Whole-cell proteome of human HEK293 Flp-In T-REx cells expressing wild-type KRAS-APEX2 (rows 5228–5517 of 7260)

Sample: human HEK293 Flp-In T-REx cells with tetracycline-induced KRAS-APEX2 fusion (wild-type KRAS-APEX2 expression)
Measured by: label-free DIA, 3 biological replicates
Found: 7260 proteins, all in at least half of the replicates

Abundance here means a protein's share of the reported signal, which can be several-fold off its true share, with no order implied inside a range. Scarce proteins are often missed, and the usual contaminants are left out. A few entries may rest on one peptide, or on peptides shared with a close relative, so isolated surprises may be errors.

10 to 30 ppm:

| symbol | protein name |
| --- | --- |
| ADA | Adenosine deaminase |
| ANKRD28 | Serine/threonine-protein phosphatase 6 regulatory ankyrin repeat subunit A |
| ANOS1 | Anosmin-1 |
| APBA1/APBA2 | Amyloid-beta A4 precursor protein-binding family A member 1 |
| APH1A | Gamma-secretase subunit APH-1A |
| APOBEC3C | DNA dC->dU-editing enzyme APOBEC-3C |
| ARAP1 | Arf-GAP with Rho-GAP domain, ANK repeat and PH domain-containing protein 1 |
| ARHGEF16 | Rho guanine nucleotide exchange factor 16 |
| ATAT1 | Alpha-tubulin N-acetyltransferase 1 |
| ATP2C1 | Calcium-transporting ATPase type 2C member 1 |
| ATP8A1 | Phospholipid-transporting ATPase IA |
| B3GALT6 | Beta-1,3-galactosyltransferase 6 |
| BBX | HMG box transcription factor BBX |
| BCAM | Basal cell adhesion molecule |
| BLOC1S4 | Biogenesis of lysosome-related organelles complex 1 subunit 4 |
| BOLA3 | BolA-like protein 3 |
| BRIP1 | Fanconi anemia group J protein |
| BTN2A1 | Butyrophilin subfamily 2 member A1 |
| C18orf32 | UPF0729 protein C18orf32 |
| C19orf25 | UPF0449 protein C19orf25 |
| C1orf174 | UPF0688 protein C1orf174 |
| C2orf76 | UPF0538 protein C2orf76 |
| C6orf120 | UPF0669 protein C6orf120 |
| CAAP1 | Caspase activity and apoptosis inhibitor 1 |
| CACUL1 | CDK2-associated and cullin domain-containing protein 1 |
| CCDC71L | Coiled-coil domain-containing protein 71L |
| CCNL1 | Cyclin-L1 |
| CDCA2 | Cell division cycle-associated protein 2 |
| CDCA7L | Cell division cycle-associated 7-like protein |
| CENPC | Centromere protein C |
| CEP20 | Centrosomal protein 20 |
| CHD2 | Chromodomain-helicase-DNA-binding protein 2 |
| CHMP4C | Charged multivesicular body protein 4c |
| CHPT1 | Cholinephosphotransferase 1 |
| CIC | Protein capicua homolog |
| CIR1 | Corepressor interacting with RBPJ 1 |
| CLSPN | Claspin |
| CNOT6 | CCR4-NOT transcription complex subunit 6 |
| CNPY4 | Protein canopy homolog 4 |
| COA1 | Cytochrome c oxidase assembly factor 1 homolog |
| COA5 | Cytochrome c oxidase assembly factor 5 |
| COL6A1 | Collagen alpha-1(VI) chain |
| COMMD10 | COMM domain-containing protein 10 |
| COMMD7 | COMM domain-containing protein 7 |
| COMMD9 | COMM domain-containing protein 9 |
| COX11 | Cytochrome c oxidase assembly protein COX11, mitochondrial |
| CPSF4 | Cleavage and polyadenylation specificity factor subunit 4 |
| CROCC | Rootletin |
| CTDNEP1 | CTD nuclear envelope phosphatase 1 |
| CYLD | Ubiquitin carboxyl-terminal hydrolase CYLD |
| DAPK3 | Death-associated protein kinase 3 |
| DCAF6 | DDB1- and CUL4-associated factor 6 |
| DCP1B | mRNA-decapping enzyme 1B |
| DDX11L8/DDX12P | Putative ATP-dependent DNA helicase DDX11-like protein 8 |
| DDX31 | ATP-dependent DNA helicase DDX31 |
| DESI2 | Deubiquitinase DESI2 |
| DGKE | Diacylglycerol kinase epsilon |
| DIPK2A | Divergent protein kinase domain 2A |
| DMAC2L | ATP synthase subunit s, mitochondrial |
| DMXL1 | DmX-like protein 1 |
| DOCK11 | Dedicator of cytokinesis protein 11 |
| DPH6 | Diphthine--ammonia ligase |
| DTNBP1 | Dysbindin |
| DTX3L | E3 ubiquitin-protein ligase DTX3L |
| DYNLT3 | Dynein light chain Tctex-type 3 |
| E2F3/E2F2 | Transcription factor E2F3 |
| EDIL3 | EGF-like repeat and discoidin I-like domain-containing protein 3 |
| EDRF1 | Erythroid differentiation-related factor 1 |
| EFNB2 | Ephrin-B2 |
| EHHADH | Peroxisomal bifunctional enzyme |
| EID2 | EP300-interacting inhibitor of differentiation 2 |
| EIF1AD | Probable RNA-binding protein EIF1AD |
| ELL | RNA polymerase II elongation factor ELL |
| ERVK-19/HERVK_113/ERVK-25/… | Endogenous retrovirus group K member 19 Pol protein |
| ETFRF1 | Electron transfer flavoprotein regulatory factor 1 |
| FAM117B | Protein FAM117B |
| FAM120B | Constitutive coactivator of peroxisome proliferator-activated receptor gamma |
| FAM120C | Constitutive coactivator of PPAR-gamma-like protein 2 |
| FAM168A | Protein FAM168A |
| FAM177A1 | Protein FAM177A1 |
| FAM210B | Protein FAM210B, mitochondrial |
| FAM76A | Protein FAM76A |
| FAM8A1 | Protein FAM8A1 |
| FAM98C | Protein FAM98C |
| FARP2 | FERM, ARHGEF and pleckstrin domain-containing protein 2 |
| FBXO3 | F-box only protein 3 |
| FKBP15 | FK506-binding protein 15 |
| FOXRED2 | FAD-dependent oxidoreductase domain-containing protein 2 |
| FSTL1 | Follistatin-related protein 1 |
| GALK2 | N-acetylgalactosamine kinase |
| GAN | Gigaxonin |
| GAS1 | Growth arrest-specific protein 1 |
| GATC | Glutamyl-tRNA(Gln) amidotransferase subunit C, mitochondrial |
| GCC2 | GRIP and coiled-coil domain-containing protein 2 |
| GGA3 | ADP-ribosylation factor-binding protein GGA3 |
| GGNBP2 | Gametogenetin-binding protein 2 |
| GLB1L2 | Beta-galactosidase-1-like protein 2 |
| GMPR | GMP reductase 1 |
| GPCPD1 | Glycerophosphocholine phosphodiesterase GPCPD1 |
| GPN3 | GPN-loop GTPase 3 |
| GSKIP | GSK3B-interacting protein |
| HDAC3 | Histone deacetylase 3 |
| HDDC3 | Guanosine-3',5'-bis(diphosphate) 3'-pyrophosphohydrolase MESH1 |
| HPS6 | BLOC-2 complex member HPS6 |
| HUS1 | Checkpoint protein HUS1 |
| IFT22 | Intraflagellar transport protein 22 homolog |
| IFT56 | Intraflagellar transport protein 56 |
| INTS5 | Integrator complex subunit 5 |
| ITM2B | Integral membrane protein 2B |
| ITPRID2 | Protein ITPRID2 |
| KAT14 | Cysteine-rich protein 2-binding protein |
| KCTD5 | BTB/POZ domain-containing protein KCTD5 |
| KDM2B | Lysine-specific demethylase 2B |
| KDSR | 3-ketodihydrosphingosine reductase |
| KEAP1 | Kelch-like ECH-associated protein 1 |
| KIF15 | Kinesin-like protein KIF15 |
| KIF1C | Kinesin-like protein KIF1C |
| KIF20B | Kinesin-like protein KIF20B |
| KLF16 | Krueppel-like factor 16 |
| KLHL15 | Kelch-like protein 15 |
| L3MBTL2 | Lethal(3)malignant brain tumor-like protein 2 |
| LIG4 | DNA ligase 4 |
| LRRC8D | Volume-regulated anion channel subunit LRRC8D |
| LRRC8E | Volume-regulated anion channel subunit LRRC8E |
| LYSMD2 | LysM and putative peptidoglycan-binding domain-containing protein 2 |
| MAF1 | Repressor of RNA polymerase III transcription MAF1 homolog |
| MALT1 | Mucosa-associated lymphoid tissue lymphoma translocation protein 1 |
| MAN1A2 | Mannosyl-oligosaccharide 1,2-alpha-mannosidase IB |
| MAPK12 | Mitogen-activated protein kinase 12 |
| MCRIP2 | MAPK regulated corepressor interacting protein 2 |
| MED12 | Mediator of RNA polymerase II transcription subunit 12 |
| MED22 | Mediator of RNA polymerase II transcription subunit 22 |
| METTL15 | 12S rRNA N(4)-cytidine methyltransferase METTL15 |
| MFAP3 | Microfibril-associated glycoprotein 3 |
| MGA | MAX gene-associated protein |
| MLKL | Mixed lineage kinase domain-like protein |
| MLLT10 | Protein AF-10 |
| MON1B | Vacuolar fusion protein MON1 homolog B |
| MRPL32 | Large ribosomal subunit protein bL32m |
| MRS2 | Magnesium transporter MRS2 homolog, mitochondrial |
| MT-ND2 | NADH-ubiquinone oxidoreductase chain 2 |
| MTMR14 | Phosphatidylinositol-3,5-bisphosphate 3-phosphatase MTMR14 |
| MYO3B | Myosin-IIIb |
| MYO9A/MYO9B | Unconventional myosin-IXa |
| NAA40 | N-alpha-acetyltransferase 40 |
| NCKIPSD | NCK-interacting protein with SH3 domain |
| NEPRO | Nucleolus and neural progenitor protein |
| NFYA | Nuclear transcription factor Y subunit alpha |
| NKTR | NK-tumor recognition protein |
| NOS1AP | Carboxyl-terminal PDZ ligand of neuronal nitric oxide synthase protein |
| NUFIP1 | FMR1-interacting protein NUFIP1 |
| OARD1 | ADP-ribose glycohydrolase OARD1 |
| OS9 | Protein OS-9 |
| OSTM1 | Osteopetrosis-associated transmembrane protein 1 |
| OTUD7B | OTU domain-containing protein 7B |
| PAN2 | PAN2-PAN3 deadenylation complex catalytic subunit PAN2 |
| PANK1/PANK3 | Pantothenate kinase 1 |
| PARL | Presenilin-associated rhomboid-like protein, mitochondrial |
| PARS2 | Probable proline--tRNA ligase, mitochondrial |
| PBX1 | Pre-B-cell leukemia transcription factor 1 |
| PCCB | Propionyl-CoA carboxylase beta chain, mitochondrial |
| PCGF1 | Polycomb group RING finger protein 1 |
| PDE4DIP/CDK5RAP2 | Myomegalin |
| PEMT | Phosphatidylethanolamine N-methyltransferase |
| PFKFB2 | 6-phosphofructo-2-kinase/fructose-2,6-bisphosphatase 2 |
| PHAF1 | Phagosome assembly factor 1 |
| PIBF1 | Progesterone-induced-blocking factor 1 |
| PIGK | GPI-anchor transamidase |
| PIK3R4 | Phosphoinositide 3-kinase regulatory subunit 4 |
| PIMREG | Protein PIMREG |
| PKNOX1 | Homeobox protein PKNOX1 |
| PLEKHA5 | Pleckstrin homology domain-containing family A member 5 |
| PLXNA1 | Plexin-A1 |
| PMM1 | Phosphomannomutase 1 |
| PNPLA6 | Patatin-like phospholipase domain-containing protein 6 |
| POLR3G | DNA-directed RNA polymerase III subunit RPC7 |
| PPP2R2C | Serine/threonine-protein phosphatase 2A 55 kDa regulatory subunit B gamma isoform |
| PRKACB | cAMP-dependent protein kinase catalytic subunit beta |
| PRKAR1B | cAMP-dependent protein kinase type I-beta regulatory subunit |
| PSMC3IP | Homologous-pairing protein 2 homolog |
| PTPRA | Receptor-type tyrosine-protein phosphatase alpha |
| PUS7L | Pseudouridylate synthase PUS7L |
| Q6ZSR9 | Uncharacterized protein FLJ45252 |
| RAB11FIP5 | Rab11 family-interacting protein 5 |
| RAB22A | Ras-related protein Rab-22A |
| RAB3IP | Rab-3A-interacting protein |
| RAB4B | Ras-related protein Rab-4B |
| RASAL2 | Ras GTPase-activating protein nGAP |
| RASSF2/RASSF4 | Ras association domain-containing protein 2 |
| RAVER2 | Ribonucleoprotein PTB-binding 2 |
| RBM15B | Putative RNA-binding protein 15B |
| RBM20 | RNA-binding protein 20 |
| RBM5 | RNA-binding protein 5 |
| RBM6 | RNA-binding protein 6 |
| RBP7 | Retinoid-binding protein 7 |
| RCCD1 | RCC1 domain-containing protein 1 |
| RICTOR | Rapamycin-insensitive companion of mTOR |
| RMC1 | Regulator of MON1-CCZ1 complex |
| RMND1 | Required for meiotic nuclear division protein 1 homolog |
| RPAP2 | Putative RNA polymerase II subunit B1 CTD phosphatase RPAP2 |
| RSAD1 | Radical S-adenosyl methionine domain-containing protein 1, mitochondrial |
| RSBN1 | Lysine-specific demethylase 9 |
| RSBN1L | Lysine-specific demethylase RSBN1L |
| RYBP | RING1 and YY1-binding protein |
| SACS | Sacsin |
| SASS6 | Spindle assembly abnormal protein 6 homolog |
| SELENOF | Selenoprotein F |
| SFT2D1 | Vesicle transport protein SFT2A |
| SGSH | N-sulphoglucosamine sulphohydrolase |
| SH2D4A | SH2 domain-containing protein 4A |
| SHC1 | SHC-transforming protein 1 |
| SHKBP1 | SH3KBP1-binding protein 1 |
| SIKE1 | Suppressor of IKBKE 1 |
| SIL1 | Nucleotide exchange factor SIL1 |
| SIRT6 | NAD-dependent protein deacylase sirtuin-6 |
| SLAIN1 | SLAIN motif-containing protein 1 |
| SLC16A10 | Monocarboxylate transporter 10 |
| SLC35A1 | CMP-sialic acid transporter |
| SLC44A1 | Choline transporter-like protein 1 |
| SLC6A8 | Sodium- and chloride-dependent creatine transporter 1 |
| SLC7A6OS | Probable RNA polymerase II nuclear localization protein SLC7A6OS |
| SLIT2 | Slit homolog 2 protein |
| SLMAP | Sarcolemmal membrane-associated protein |
| SMCR8 | Guanine nucleotide exchange protein SMCR8 |
| SMG5 | Nonsense-mediated mRNA decay factor SMG5 |
| SMG7 | Nonsense-mediated mRNA decay factor SMG7 |
| SMIM12 | Small integral membrane protein 12 |
| SMTN | Smoothelin |
| SNX15 | Sorting nexin-15 |
| SNX7 | Sorting nexin-7 |
| SPAG1 | Sperm-associated antigen 1 |
| SPAST | Spastin |
| SPTY2D1 | Protein SPT2 homolog |
| SUOX | Sulfite oxidase, mitochondrial |
| TBC1D22A | TBC1 domain family member 22A |
| TBC1D23 | TBC1 domain family member 23 |
| TCTN3 | Tectonic-3 |
| TENT4B | Terminal nucleotidyltransferase 4B |
| TGOLN2 | Trans-Golgi network integral membrane protein 2 |
| TIMM17A | Mitochondrial import inner membrane translocase subunit Tim17-A |
| TJAP1 | Tight junction-associated protein 1 |
| TLCD3A | TLC domain-containing protein 3A |
| TMEM179B | Transmembrane protein 179B |
| TMEM259 | Membralin |
| TMEM41A | Transmembrane protein 41A |
| TNFRSF10D | Tumor necrosis factor receptor superfamily member 10D |
| TOM1L2 | TOM1-like protein 2 |
| TRAPPC9 | Trafficking protein particle complex subunit 9 |
| TSPO | Translocator protein |
| TTC21B | Tetratricopeptide repeat protein 21B |
| TTC39C | Tetratricopeptide repeat protein 39C |
| TTC7B | Tetratricopeptide repeat protein 7B |
| TUBGCP6 | Gamma-tubulin complex component 6 |
| UBTD2 | Ubiquitin domain-containing protein 2 |
| UGGT2 | UDP-glucose:glycoprotein glucosyltransferase 2 |
| UIMC1 | BRCA1-A complex subunit RAP80 |
| VMA22 | Vacuolar ATPase assembly protein VMA22 |
| VPS18 | Vacuolar protein sorting-associated protein 18 homolog |
| WDCP | WD repeat and coiled-coil-containing protein |
| WDR37 | WD repeat-containing protein 37 |
| WDR45B | WD repeat domain phosphoinositide-interacting protein 3 |
| WRAP73 | WD repeat-containing protein WRAP73 |
| WRN | Bifunctional 3'-5' exonuclease/ATP-dependent helicase WRN |
| ZCRB1 | Zinc finger CCHC-type and RNA-binding motif-containing protein 1 |
| ZDHHC20 | Palmitoyltransferase ZDHHC20 |
| ZNF177/ZNF224/ZNF45/… | Zinc finger protein 177 |
| ZNF668 | Zinc finger protein 668 |
| ZNF787 | Zinc finger protein 787 |
| ZSCAN18 | Zinc finger and SCAN domain-containing protein 18 |

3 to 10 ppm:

| symbol | name |
| --- | --- |
| ATF3 | Cyclic AMP-dependent transcription factor ATF-3 |
| ATP2B2 | Plasma membrane calcium-transporting ATPase 2 |
| BCR | Breakpoint cluster region protein |
| BIRC2 | Baculoviral IAP repeat-containing protein 2 |
| CRADD | Death domain-containing protein CRADD |
| GFER | FAD-linked sulfhydryl oxidase ALR |
| JPH1 | Junctophilin-1 |
| MAGED1 | Melanoma-associated antigen D1 |
| MARK1 | Serine/threonine-protein kinase MARK1 |
| MED6 | Mediator of RNA polymerase II transcription subunit 6 |
| MLLT1 | Protein ENL |
| NEURL4 | Neuralized-like protein 4 |
| NKX2-5 | Homeobox protein Nkx-2.5 |
| NOA1 | Nitric oxide-associated protein 1 |
| SH2B1 | SH2B adapter protein 1 |
| SLC1A4 | Neutral amino acid transporter A |
| SNAP47 | Synaptosomal-associated protein 47 |
| SPNS1 | Protein spinster homolog 1 |
| STING1 | Stimulator of interferon genes protein |
| SVIL | Supervillin |
| TUT7 | Terminal uridylyltransferase 7 |